== Os06g0342200, Eukaryotic translation initiation factor 4C in Oryza sativa ==

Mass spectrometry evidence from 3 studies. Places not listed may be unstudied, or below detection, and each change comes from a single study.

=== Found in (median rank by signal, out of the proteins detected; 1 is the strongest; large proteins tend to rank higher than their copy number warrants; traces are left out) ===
  seed — no. 800 of 6000 (1 study)
  leaf — no. 1700 of 7700 (2 studies, 1500 to 2000)
  cultured cells — no. 940 of 1900 (1 study)

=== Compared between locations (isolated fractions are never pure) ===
  Oryza sativa | seed vs leaf | 3.5x higher (n=3)